TUBA8 (Tubulin alpha chain) in Macaca mulatta

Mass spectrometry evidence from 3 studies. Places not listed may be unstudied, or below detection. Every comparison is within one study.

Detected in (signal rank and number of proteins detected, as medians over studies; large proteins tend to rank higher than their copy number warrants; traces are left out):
• heart | rank 490 of 3300 (1 study)
• hippocampus | rank 950 of 5800 (1 study)
• superior temporal gyrus | rank 970 of 6000 (1 study)
• hypothalamus | rank 1000 of 6100 (1 study)
• skeletal muscle | rank 620 of 2000 (1 study)
• frontal pole | rank 1100 of 6000 (1 study)
• liver | rank 1200 of 4900 (1 study)
• primary visual cortex | rank 670 of 1200 (1 study)
• seminal plasma | rank 860 of 1600 (1 study)
• femoral vein | rank 1500 of 3300 (1 study)
• pancreas | rank 2400 of 5300 (1 study)
• adrenal gland | rank 3500 of 7100 (1 study)